**Mus musculus DNA-directed RNA polymerase I subunit RPA43 (Twistnb) [B2RT77]**

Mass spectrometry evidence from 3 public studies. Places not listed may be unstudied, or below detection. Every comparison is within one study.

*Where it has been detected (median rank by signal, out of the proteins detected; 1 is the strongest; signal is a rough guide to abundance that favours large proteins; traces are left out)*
  N9 microglia; no. 3300 of 6300 (1 study)
  NSC-34 cells; no. 3400 of 6300 (1 study)
  MH22a cells; no. 4000 of 6300 (1 study)

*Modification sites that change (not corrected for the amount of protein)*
  S318 phosphorylation (B2RT77): 32 °C vs 37 °C, both in 350 mOsm/l medium — quiescent primary lung fibroblasts from mice, grown to confluence in culture — 2.2x lower (n=2)